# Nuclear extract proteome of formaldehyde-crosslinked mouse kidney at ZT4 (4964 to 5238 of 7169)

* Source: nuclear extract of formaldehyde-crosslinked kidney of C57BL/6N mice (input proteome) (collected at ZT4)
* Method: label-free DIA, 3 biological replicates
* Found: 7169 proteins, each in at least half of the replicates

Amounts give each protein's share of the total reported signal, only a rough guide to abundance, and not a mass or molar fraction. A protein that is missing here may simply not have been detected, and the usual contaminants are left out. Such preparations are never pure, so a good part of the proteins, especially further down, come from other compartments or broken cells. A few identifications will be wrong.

* Gpt2 Alanine aminotransferase 2  8.8 ppm
* Ncbp2 Nuclear cap-binding protein subunit 2  8.8 ppm, usual location: nucleus and cytoplasm
* Supt16h FACT complex subunit SPT16  8.8 ppm, usual location: nucleus and chromosome
* Dis3 Exosome complex exonuclease RRP44  8.8 ppm, usual location: cytoplasm and nucleus
* Limd2 LIM domain-containing protein 2  8.8 ppm, usual location: cytoplasm and nucleus
* Pcnt Pericentrin  8.8 ppm, usual location: cytoplasm and cytoskeleton
* Tmtc3 Protein O-mannosyl-transferase TMTC3  8.8 ppm, usual location: membrane and endoplasmic reticulum
* Tmem231 Transmembrane protein 231  8.8 ppm, usual location: cell projection and cilium membrane
* Plcg1 1-phosphatidylinositol 4,5-bisphosphate phosphodiesterase gamma-1  8.8 ppm, usual location: cell projection and lamellipodium
* Rsf1 Remodeling and spacing factor 1  8.8 ppm
* Tada3 Transcriptional adapter 3  8.7 ppm, usual location: nucleus
* Ppp4r3a Serine/threonine-protein phosphatase 4 regulatory subunit 3A  8.7 ppm, usual location: cytoplasm and cytoskeleton
* Gpc3 Glypican-3  8.7 ppm, usual location: cell membrane
* Tefm Transcription elongation factor, mitochondrial  8.7 ppm, usual location: mitochondrion
* Xrcc5 X-ray repair cross-complementing protein 5  8.7 ppm, usual location: nucleus and nucleolus
* Phf2 Lysine-specific demethylase PHF2  8.7 ppm, usual location: nucleus and nucleolus
* Gm42715 Isoform of A0A087WQ44, Snf2-related CREBBP activator protein  8.7 ppm
* St14 Suppressor of tumorigenicity 14 protein homolog  8.7 ppm, usual location: membrane
* Cfhr1 Complement factor H-related 1  8.7 ppm
* Coa5 Cytochrome c oxidase assembly factor 5  8.7 ppm
* Gtf3c4 General transcription factor 3C polypeptide 4  8.7 ppm, usual location: nucleus
* Ubxn7 UBX domain-containing protein 7  8.7 ppm, usual location: nucleus
* Ints1 Integrator complex subunit 1  8.7 ppm, usual location: nucleus
* Gtf3c1 General transcription factor 3C polypeptide 1  8.7 ppm, usual location: nucleus
* Golga1 Golgin subfamily A member 1  8.7 ppm, usual location: Golgi and cytoplasmic vesicle
* Bag4 BAG family molecular chaperone regulator 4  8.7 ppm, usual location: cytoplasm
* Ints14 Integrator complex subunit 14  8.7 ppm, usual location: nucleus
* Pno1 RNA-binding protein PNO1  8.7 ppm, usual location: nucleus and nucleolus
* St6galnac2 Alpha-N-acetylgalactosaminide alpha-2,6-sialyltransferase 2  8.7 ppm, usual location: Golgi
* Gabarap Gamma-aminobutyric acid receptor-associated protein  8.7 ppm, usual location: cytoplasmic vesicle and autophagosome membrane
* Zkscan3 Zinc finger protein with KRAB and SCAN domains 3  8.7 ppm, usual location: nucleus and cytoplasm
* Man1b1 Endoplasmic reticulum mannosyl-oligosaccharide 1,2-alpha-mannosidase  8.7 ppm, usual location: endoplasmic reticulum
* Cnnm3 Metal transporter CNNM3  8.7 ppm, usual location: cell membrane
* Agpat1 1-acyl-sn-glycerol-3-phosphate acyltransferase alpha  8.6 ppm, usual location: endoplasmic reticulum
* Mta1 Metastasis-associated protein MTA1  8.6 ppm, usual location: nucleus and cytoplasm
* Espn Espin  8.6 ppm, usual location: cytoplasm and cytoskeleton
* Sgpp1 Sphingosine-1-phosphate phosphatase 1  8.6 ppm, usual location: endoplasmic reticulum and cell membrane
* Ascc2 Activating signal cointegrator 1 complex subunit 2  8.6 ppm, usual location: nucleus
* Igtp Immunity-related GTPase family M protein 3  8.6 ppm, usual location: endoplasmic reticulum and cytoplasmic vesicle membrane
* Srek1ip1 Protein SREK1IP1  8.6 ppm
* Mb Myoglobin  8.6 ppm, usual location: cytoplasm and sarcoplasm
* Thop1 Thimet oligopeptidase  8.6 ppm, usual location: cytoplasm
* Iqsec1 IQ motif and SEC7 domain-containing protein 1  8.6 ppm, usual location: cytoplasm and nucleus
* Pus1 Pseudouridylate synthase 1 homolog  8.6 ppm, usual location: nucleus and cytoplasm
* Pak4 Serine/threonine-protein kinase PAK 4  8.6 ppm, usual location: cytoplasm
* Gbp9 Guanylate-binding protein 9  8.6 ppm
* Bud13 BUD13 homolog  8.6 ppm, usual location: nucleus
* Kazn Kazrin  8.6 ppm, usual location: cell junction and nucleus
* Btaf1 B-TFIID TATA-box binding protein associated factor 1  8.6 ppm
* Tut7 Terminal uridylyltransferase 7  8.6 ppm, usual location: cytoplasm
* Cd2bp2 CD2 antigen cytoplasmic tail-binding protein 2  8.6 ppm, usual location: cytoplasm and nucleus
* Nr2f2 COUP transcription factor 2  8.6 ppm, usual location: nucleus
* Emx2 Homeobox protein EMX2  8.6 ppm, usual location: nucleus and cell projection
* C1galt1 Glycoprotein-N-acetylgalactosamine 3-beta-galactosyltransferase 1  8.6 ppm, usual location: membrane
* Mcfd2 Multiple coagulation factor deficiency protein 2 homolog  8.6 ppm, usual location: endoplasmic reticulum and Golgi
* Kmo Kynurenine 3-monooxygenase  8.6 ppm, usual location: mitochondrion
* Brd3 Bromodomain-containing protein 3  8.6 ppm, usual location: nucleus and chromosome
* Gykl1 glycerol kinase  8.5 ppm
* Inppl1 Phosphatidylinositol 3,4,5-trisphosphate 5-phosphatase 2  8.5 ppm, usual location: cytoplasm and cytosol
* Polr2k DNA-directed RNA polymerases I, II, and III subunit RPABC4  8.5 ppm, usual location: nucleus and nucleolus
* Pex3 Peroxisomal biogenesis factor 3  8.5 ppm, usual location: peroxisome
* Sh2b1 SH2B adapter protein 1  8.5 ppm, usual location: cytoplasm and membrane
* Cracdl Capping protein inhibiting regulator of actin like  8.5 ppm
* Calcrl Calcitonin gene-related peptide type 1 receptor  8.5 ppm, usual location: cell membrane
* Ankrd11 Ankyrin repeat domain-containing protein 11  8.5 ppm, usual location: nucleus
* Cd47 Leukocyte surface antigen CD47  8.5 ppm, usual location: cell membrane
* Nfib Nuclear factor 1 B-type  8.5 ppm, usual location: nucleus
* Tbc1d14 TBC1 domain family member 14  8.5 ppm, usual location: Golgi
* Mib1 E3 ubiquitin-protein ligase MIB1  8.5 ppm, usual location: cytoplasm and cytoskeleton
* Qrsl1 Glutamyl-tRNA(Gln) amidotransferase subunit A, mitochondrial  8.5 ppm, usual location: mitochondrion
* Marchf5 E3 ubiquitin-protein ligase MARCHF5  8.5 ppm, usual location: mitochondrion and endoplasmic reticulum
* Q8C5K5 Uncharacterized protein CXorf38 homolog  8.5 ppm
* Pggt1b Geranylgeranyl transferase type-1 subunit beta  8.5 ppm
* Gimap8 GTPase IMAP family member 8  8.5 ppm, usual location: endoplasmic reticulum and Golgi
* Zmym3 Zinc finger MYM-type protein 3  8.5 ppm, usual location: nucleus
* Trappc4 Trafficking protein particle complex subunit 4  8.5 ppm, usual location: postsynaptic cell membrane and Golgi
* Ccdc126 Coiled-coil domain-containing protein 126  8.5 ppm, usual location: secreted
* Hopx Homeodomain-only protein  8.5 ppm, usual location: nucleus and cytoplasm
* Lemd3 Inner nuclear membrane protein Man1  8.5 ppm, usual location: nucleus
* Mblac2 Acyl-coenzyme A thioesterase MBLAC2  8.5 ppm, usual location: endoplasmic reticulum and cell membrane
* Dhx29 ATP-dependent RNA helicase DHX29  8.5 ppm, usual location: cytoplasm
* Igf1 Insulin-like growth factor 1  8.5 ppm, usual location: secreted
* Srp19 Isoform of Q9D7A6, Signal recognition particle 19 kDa protein  8.4 ppm
* Abitram Protein Abitram  8.4 ppm, usual location: nucleus and cell projection
* Peak1 Inactive tyrosine-protein kinase PEAK1  8.4 ppm, usual location: cytoplasm and cytoskeleton
* Znf346 Zinc finger protein 346  8.4 ppm, usual location: nucleus and nucleolus
* Dab2ip Disabled homolog 2-interacting protein  8.4 ppm, usual location: cytoplasm and cell membrane
* Nf1 Neurofibromin  8.4 ppm, usual location: nucleus and nucleolus
* Afap1l2 Actin filament-associated protein 1-like 2  8.4 ppm, usual location: cytoplasm
* Zfyve1 Zinc finger FYVE domain-containing protein 1  8.4 ppm, usual location: Golgi and endoplasmic reticulum
* Tspan33 Tetraspanin-33  8.4 ppm, usual location: cell membrane and cell junction
* Mxra7 Matrix-remodeling-associated protein 7  8.4 ppm, usual location: membrane
* Kif1c Kinesin-like protein KIF1C  8.4 ppm, usual location: cytoplasm and cytoskeleton
* Tex10 Testis-expressed protein 10  8.4 ppm, usual location: nucleus and nucleolus
* Cpd Carboxypeptidase D  8.4 ppm, usual location: cell membrane
* Rad54l2 Helicase ARIP4  8.4 ppm, usual location: nucleus
* Rab11fip1 Rab11 family-interacting protein 1  8.4 ppm, usual location: recycling endosome and cytoplasmic vesicle
* Rhof Rho-related GTP-binding protein RhoF  8.4 ppm, usual location: cell membrane and cytoplasm
* Clec14a C-type lectin domain family 14 member A  8.4 ppm, usual location: membrane
* Pnpla8 Calcium-independent phospholipase A2-gamma  8.4 ppm, usual location: endoplasmic reticulum and mitochondrion
* Surf4 Surfeit locus protein 4  8.4 ppm, usual location: endoplasmic reticulum and Golgi
* Sparcl1 SPARC-like protein 1  8.4 ppm, usual location: secreted and extracellular space
* Rock2 Rho-associated protein kinase 2  8.4 ppm, usual location: cytoplasm and cell membrane
* Cfap36 Cilia- and flagella-associated protein 36  8.3 ppm, usual location: nucleus and cytoplasm
* Gulp1 PTB domain-containing engulfment adapter protein 1  8.3 ppm, usual location: cytoplasm
* Igf1r Insulin-like growth factor 1 receptor  8.3 ppm, usual location: cell membrane
* Cyfip2 Cytoplasmic FMR1-interacting protein 2  8.3 ppm, usual location: cytoplasm and nucleus
* Rnf25 E3 ubiquitin-protein ligase RNF25  8.3 ppm, usual location: cytoplasm
* Pwp1 Periodic tryptophan protein 1 homolog  8.3 ppm, usual location: nucleus and nucleolus
* Med15 Mediator of RNA polymerase II transcription subunit 15  8.3 ppm, usual location: cytoplasm and nucleus
* Rnmt mRNA cap guanine-N(7) methyltransferase  8.3 ppm, usual location: nucleus
* Tanc2 Protein TANC2  8.3 ppm, usual location: cell projection and dendritic spine
* Nat8f5 Probable N-acetyltransferase family 8 member 5  8.3 ppm, usual location: membrane
* Myo1e Unconventional myosin-Ie  8.3 ppm, usual location: cytoplasm and cell junction
* Dync2h1 Cytoplasmic dynein 2 heavy chain 1  8.3 ppm, usual location: cytoplasm and cytoskeleton
* Afap1 Actin filament-associated protein 1  8.3 ppm, usual location: cytoplasm and cytoskeleton
* Nckipsd NCK-interacting protein with SH3 domain  8.3 ppm, usual location: nucleus
* Cyth3 Cytohesin-3  8.3 ppm, usual location: cytoplasm and cytosol
* Fam3c Protein FAM3C  8.3 ppm, usual location: secreted and cytoplasmic vesicle
* Mgam Maltase-glucoamylase  8.3 ppm
* Cdc42bpg Serine/threonine-protein kinase MRCK gamma  8.3 ppm, usual location: cytoplasm
* Pxk PX domain-containing protein kinase-like protein  8.3 ppm, usual location: cytoplasm and cell membrane
* Fam83h Protein FAM83H  8.3 ppm, usual location: cytoplasm and cytoskeleton
* Palmd Palmdelphin  8.2 ppm, usual location: cytoplasm and cell projection
* Tfe3 Transcription factor E3  8.2 ppm, usual location: cytoplasm and cytosol
* Urm1 Ubiquitin-related modifier 1  8.2 ppm, usual location: cytoplasm
* Filip1l Filamin A-interacting protein 1-like  8.2 ppm, usual location: cytoplasm and membrane
* Usp16 Ubiquitin carboxyl-terminal hydrolase 16  8.2 ppm, usual location: nucleus and cytoplasm
* Slc25a12 Electrogenic aspartate/glutamate antiporter SLC25A12, mitochondrial  8.2 ppm, usual location: mitochondrion
* Ube2r2 Ubiquitin-conjugating enzyme E2 R2  8.2 ppm
* Arhgap32 Rho GTPase-activating protein 32  8.2 ppm, usual location: postsynaptic density and cell projection
* Pikfyve 1-phosphatidylinositol 3-phosphate 5-kinase  8.2 ppm, usual location: endosome membrane and early endosome membrane
* Prodh2 Hydroxyproline dehydrogenase  8.2 ppm
* Frmd4a FERM domain-containing protein 4A  8.2 ppm, usual location: cytoplasm and cytoskeleton
* C5 Complement C5  8.2 ppm, usual location: secreted and target cell membrane
* Cmtr1 Cap-specific mRNA (nucleoside-2'-O-)-methyltransferase 1  8.2 ppm, usual location: nucleus
* Dusp9 Dual specificity protein phosphatase  8.2 ppm
* Tia1 Cytotoxic granule associated RNA binding protein TIA1  8.2 ppm, usual location: nucleus and cytoplasm
* Akt2 RAC-beta serine/threonine-protein kinase  8.2 ppm, usual location: cytoplasm and nucleus
* Polr2m DNA-directed RNA polymerase II subunit GRINL1A  8.2 ppm, usual location: nucleus
* Dock6 Dedicator of cytokinesis protein 6  8.2 ppm, usual location: cytoplasm and perinuclear region
* Mospd2 Motile sperm domain-containing protein 2  8.2 ppm, usual location: endoplasmic reticulum
* Osbpl10 Oxysterol-binding protein-related protein 10  8.2 ppm, usual location: cytoplasm and cytoskeleton
* Pip4k2b Phosphatidylinositol 5-phosphate 4-kinase type-2 beta  8.2 ppm, usual location: endoplasmic reticulum and cell membrane
* Clasp1 CLIP-associating protein 1  8.2 ppm, usual location: cytoplasm and cytoskeleton
* Adgrl2 Adhesion G protein-coupled receptor L2  8.2 ppm, usual location: postsynaptic cell membrane
* Ace Angiotensin-converting enzyme  8.1 ppm, usual location: cell membrane and cytoplasm
* Evc EvC complex member EVC  8.1 ppm, usual location: cell membrane and cytoplasm
* Slc4a1ap Isoform of E9PX68, Solute carrier family 4 (anion exchanger), member 1, adaptor protein  8.1 ppm
* Cog3 Conserved oligomeric Golgi complex subunit 3  8.1 ppm, usual location: Golgi
* Usp47 Ubiquitin carboxyl-terminal hydrolase 47  8.1 ppm, usual location: cytoplasm
* Dhx36 ATP-dependent DNA/RNA helicase DHX36  8.1 ppm, usual location: nucleus and cytoplasm
* Pbdc1 Protein PBDC1  8.1 ppm
* Cnot3 CCR4-NOT transcription complex subunit 3  8.1 ppm, usual location: nucleus and cytoplasm
* Cfi Complement factor I  8.1 ppm, usual location: secreted and extracellular space
* Mtmr2 Phosphatidylinositol-3,5-bisphosphate 3-phosphatase MTMR2  8.1 ppm, usual location: cytoplasm and early endosome membrane
* Gucy1a2 guanylate cyclase  8.1 ppm
* Sema6a Semaphorin-6A  8.1 ppm, usual location: cell membrane
* Ecd Protein ecdysoneless homolog  8.1 ppm, usual location: cytoplasm and nucleus
* Rnf149 E3 ubiquitin-protein ligase RNF149  8.1 ppm, usual location: membrane
* Ugt8 2-hydroxyacylsphingosine 1-beta-galactosyltransferase  8.1 ppm, usual location: membrane and endoplasmic reticulum
* Galnt1 Polypeptide N-acetylgalactosaminyltransferase 1  8.1 ppm, usual location: Golgi and secreted
* Tmem33 Transmembrane protein 33  8.1 ppm, usual location: endoplasmic reticulum and melanosome
* Zhx1 Zinc fingers and homeoboxes protein 1  8.1 ppm, usual location: nucleus
* Zfx Zinc finger X-chromosomal protein  8.1 ppm, usual location: nucleus
* Pex13 Peroxisomal membrane protein PEX13  8.1 ppm, usual location: peroxisome
* Tab1 TGF-beta-activated kinase 1 and MAP3K7-binding protein 1  8.1 ppm, usual location: cytoplasm and cytosol
* Phf14 PHD finger protein 14  8.1 ppm, usual location: nucleus and chromosome
* Ttc7a Tetratricopeptide repeat protein 7A  8.1 ppm, usual location: cytoplasm and cell membrane
* Ascc1 Activating signal cointegrator 1 complex subunit 1  8 ppm, usual location: nucleus
* Arhgef17 Rho guanine nucleotide exchange factor 17  8 ppm
* Mov10 Putative helicase MOV-10  8 ppm, usual location: cytoplasm and p-body
* Myo9b Unconventional myosin-IXb  8 ppm, usual location: cytoplasm and cell cortex
* Crtc2 CREB-regulated transcription coactivator 2  8 ppm, usual location: cytoplasm and nucleus
* Triap1 TP53-regulated inhibitor of apoptosis 1  8 ppm, usual location: mitochondrion
* Them4 Acyl-coenzyme A thioesterase THEM4  8 ppm, usual location: cell membrane and cell projection
* Rbm38 RNA-binding protein 38  8 ppm, usual location: cytoplasm and cytosol
* Eogt EGF domain-specific O-linked N-acetylglucosamine transferase  8 ppm, usual location: endoplasmic reticulum
* Kct2 Keratinocyte-associated transmembrane protein 2  8 ppm, usual location: membrane
* Surf1 Surfeit locus protein 1  8 ppm, usual location: mitochondrion
* Ankrd44 Serine/threonine-protein phosphatase 6 regulatory ankyrin repeat subunit B  8 ppm
* Vps72 Vacuolar protein sorting-associated protein 72 homolog  8 ppm, usual location: nucleus
* Mocs2 Molybdopterin synthase catalytic subunit  8 ppm, usual location: cytoplasm and cytosol
* Med30 Mediator of RNA polymerase II transcription subunit 30  8 ppm, usual location: nucleus
* Syne3 Nesprin-3  8 ppm, usual location: nucleus and rough endoplasmic reticulum
* Tmigd1 Transmembrane and immunoglobulin domain-containing protein 1  8 ppm, usual location: cell membrane and cytoplasm
* Scel Sciellin  8 ppm, usual location: cytoplasm and membrane
* Akap7 A-kinase anchor protein 7 isoform gamma  8 ppm, usual location: nucleus and cytoplasm
* Ccdc160 Coiled-coil domain-containing protein 160  8 ppm
* Lman2l VIP36-like protein  8 ppm, usual location: endoplasmic reticulum and Golgi
* Sorl1 Sortilin-related receptor  8 ppm, usual location: Golgi and endosome membrane
* Entpd2 Ectonucleoside triphosphate diphosphohydrolase 2  7.9 ppm, usual location: cell membrane
* Loxl4 Lysyl oxidase homolog 4  7.9 ppm, usual location: secreted and extracellular space
* Pdcd2 Programmed cell death protein 2  7.9 ppm, usual location: nucleus
* Cnp 2',3'-cyclic-nucleotide 3'-phosphodiesterase  7.9 ppm, usual location: membrane and melanosome
* Ferry3 FERRY endosomal RAB5 effector complex subunit 3  7.9 ppm, usual location: cytoplasm and early endosome
* Prkag2 5'-AMP-activated protein kinase subunit gamma-2  7.9 ppm
* Ppp1r37 Protein phosphatase 1 regulatory subunit 37  7.9 ppm
* Cttnbp2nl CTTNBP2 N-terminal-like protein  7.9 ppm, usual location: cell projection and lamellipodium
* Hectd3 E3 ubiquitin-protein ligase HECTD3  7.9 ppm, usual location: cytoplasm and perinuclear region
* Arap1 Arf-GAP with Rho-GAP domain, ANK repeat and PH domain-containing protein 1  7.9 ppm, usual location: cytoplasm and Golgi
* Hm13 Signal peptide peptidase  7.9 ppm, usual location: endoplasmic reticulum and membrane
* Pcf11 Pre-mRNA cleavage complex 2 protein Pcf11  7.9 ppm, usual location: nucleus
* Serpinf1 Pigment epithelium-derived factor  7.9 ppm, usual location: secreted and melanosome
* Pde2a cGMP-dependent 3',5'-cyclic phosphodiesterase  7.9 ppm, usual location: cytoplasm and mitochondrion
* Ngdn Neuroguidin  7.9 ppm, usual location: nucleus and nucleolus
* Upb1 Beta-ureidopropionase  7.9 ppm, usual location: cytoplasm
* Fnbp4 Formin-binding protein 4  7.9 ppm
* Apoa5 Apolipoprotein A-V  7.9 ppm, usual location: secreted and early endosome
* Cdh3 Cadherin-3  7.9 ppm, usual location: cell membrane
* Fam3a Protein FAM3A  7.9 ppm, usual location: secreted
* Imp4 U3 small nucleolar ribonucleoprotein protein IMP4  7.9 ppm, usual location: nucleus and nucleolus
* Dars2 Aspartate--tRNA ligase, mitochondrial  7.9 ppm, usual location: mitochondrion
* Adcy6 Adenylate cyclase type 6  7.9 ppm, usual location: cell membrane and cell projection
* Dtd1 D-aminoacyl-tRNA deacylase 1  7.9 ppm, usual location: nucleus and cytoplasm
* Mcm3ap Germinal-center associated nuclear protein  7.9 ppm, usual location: cytoplasm and nucleus
* Fbln7 Fibulin-7  7.8 ppm, usual location: secreted and extracellular space
* Golph3l Golgi phosphoprotein 3-like  7.8 ppm, usual location: Golgi
* Enpp4 Bis(5'-adenosyl)-triphosphatase enpp4  7.8 ppm, usual location: cell membrane
* Ciao2a Cytosolic iron-sulfur assembly component 2A  7.8 ppm, usual location: cytoplasm
* Brd7 Bromodomain-containing protein 7  7.8 ppm, usual location: nucleus and chromosome
* Asap2 Arf-GAP with SH3 domain, ANK repeat and PH domain-containing protein 2  7.8 ppm, usual location: cytoplasm and Golgi
* Nyap2 Neuronal tyrosine-phosphorylated phosphoinositide-3-kinase adapter 2  7.8 ppm
* Map4k5 Mitogen-activated protein kinase kinase kinase kinase 5  7.8 ppm, usual location: cytoplasm
* Ep400 E1A-binding protein p400  7.8 ppm, usual location: nucleus
* Cenpe Centromere-associated protein E  7.8 ppm, usual location: cytoplasm and cytoskeleton
* Nsd3 Histone-lysine N-methyltransferase NSD3  7.8 ppm, usual location: nucleus and chromosome
* Upk1a Uroplakin-1a  7.8 ppm, usual location: membrane
* Sirt4 NAD-dependent protein lipoamidase sirtuin-4, mitochondrial  7.8 ppm, usual location: mitochondrion
* Vmp1 Vacuole membrane protein 1  7.8 ppm, usual location: endoplasmic reticulum and cell membrane
* Scaf1 Splicing factor, arginine/serine-rich 19  7.8 ppm, usual location: nucleus
* Tyms Thymidylate synthase  7.8 ppm, usual location: nucleus and cytoplasm
* Colgalt1 Procollagen galactosyltransferase 1  7.8 ppm, usual location: endoplasmic reticulum
* Abcd1 ATP-binding cassette sub-family D member 1  7.8 ppm, usual location: peroxisome and mitochondrion
* Ankmy2 Ankyrin repeat and MYND domain-containing protein 2  7.8 ppm, usual location: cell projection and cilium
* Mbl2 Mannose-binding protein C  7.8 ppm, usual location: secreted
* Plin2 Perilipin-2  7.8 ppm, usual location: membrane and lipid droplet
* Notch1 Neurogenic locus notch homolog protein 1  7.8 ppm, usual location: cell membrane and late endosome membrane
* Cndp1 Beta-Ala-His dipeptidase  7.7 ppm, usual location: secreted
* Arhgap6 Rho GTPase-activating protein 6  7.7 ppm, usual location: cytoplasm
* Stk10 Serine/threonine-protein kinase 10  7.7 ppm, usual location: cell membrane
* Arid1b AT-rich interactive domain-containing protein 1B  7.7 ppm, usual location: nucleus
* Atn1 Atrophin-1  7.7 ppm, usual location: cytoplasm and perinuclear region
* Fkbpl FK506-binding protein-like  7.7 ppm
* Cd14 Monocyte differentiation antigen CD14  7.7 ppm, usual location: cell membrane and secreted
* Alas1 5-aminolevulinate synthase, non-specific, mitochondrial  7.7 ppm, usual location: mitochondrion
* Eno4 Enolase 4  7.7 ppm
* Lss Lanosterol synthase  7.7 ppm, usual location: endoplasmic reticulum
* Gpatch1 G patch domain-containing protein 1  7.7 ppm
* Cnksr3 Connector enhancer of kinase suppressor of ras 3  7.7 ppm, usual location: cytoplasm and apical cell membrane
* Ggh Gamma-glutamyl hydrolase  7.7 ppm, usual location: secreted and extracellular space
* Cyp2d9 Cytochrome P450 2D9  7.7 ppm, usual location: endoplasmic reticulum and microsome membrane
* Znf592 Zinc finger protein 592  7.7 ppm, usual location: nucleus
* Septin10 Septin-10  7.7 ppm, usual location: cytoplasm and cytoskeleton
* Pabir1 P2R1A-PPP2R2A-interacting phosphatase regulator 1  7.7 ppm, usual location: nucleus and cytoplasm
* Dpys Dihydropyrimidinase  7.7 ppm
* Pank1 Pantothenate kinase 1  7.7 ppm, usual location: nucleus and nucleolus
* Ap3s2 AP-3 complex subunit sigma-2  7.6 ppm, usual location: Golgi and cytoplasmic vesicle membrane
* Aspg 60 kDa lysophospholipase  7.6 ppm
* Pi4kb Phosphatidylinositol 4-kinase beta  7.6 ppm, usual location: endomembrane system and mitochondrion
* Lmbrd2 G-protein coupled receptor-associated protein LMBRD2  7.6 ppm, usual location: cell membrane
* Tmem87b Transmembrane protein 87B  7.6 ppm, usual location: Golgi
* Kng2 Isoform of Q6S9I3, Kininogen 2  7.6 ppm
* Slc51b Organic solute transporter subunit beta  7.6 ppm, usual location: cell membrane
* Nfix Nuclear factor 1 X-type  7.6 ppm, usual location: nucleus
* Ifi30 Gamma-interferon-inducible lysosomal thiol reductase  7.6 ppm, usual location: secreted and lysosome
* Hsf1 Heat shock factor protein 1  7.6 ppm, usual location: nucleus and cytoplasm
* Upk3b Uroplakin-3b  7.6 ppm, usual location: cell membrane
* Art4 Ecto-ADP-ribosyltransferase 4  7.6 ppm, usual location: membrane and cell membrane
* Nmrk1 Nicotinamide riboside kinase 1  7.5 ppm
* Eaf1 ELL-associated factor 1  7.5 ppm, usual location: nucleus and cajal body
* Trabd TraB domain-containing protein  7.5 ppm
* Cbx8 Chromobox protein homolog 8  7.5 ppm, usual location: nucleus and chromosome
* Dnajb9 DnaJ homolog subfamily B member 9  7.5 ppm, usual location: endoplasmic reticulum
* Fbxo22 F-box only protein 22  7.5 ppm, usual location: cytoplasm and myofibril